## Cavia porcellus RRAS2, Uncharacterized protein

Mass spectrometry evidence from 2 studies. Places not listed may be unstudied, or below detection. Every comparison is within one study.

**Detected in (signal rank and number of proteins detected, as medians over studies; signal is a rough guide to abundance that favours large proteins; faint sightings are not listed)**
- choroid  #1900 of 6700 (1 study)
- sclera  #2100 of 6100 (1 study)
- retina  #2400 of 6600 (1 study)

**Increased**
- left ventricle free wall of guinea pig hearts | aortic constriction plus isoproterenol heart failure vs sham control | 1.9× (n=4)